Title: LMBRD2 (LMBR1 domain containing 2), Sus scrofa

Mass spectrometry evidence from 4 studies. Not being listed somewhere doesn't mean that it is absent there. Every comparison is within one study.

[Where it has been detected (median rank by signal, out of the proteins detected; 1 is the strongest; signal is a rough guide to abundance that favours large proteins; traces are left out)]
* endometrium [#3000 of 5100 (1 study)]
* caudate nucleus [#3500 of 5100 (1 study)]
* pituitary gland [#4300 of 6400 (1 study)]
* pancreatic ductal organoids [#5400 of 8300 (1 study)]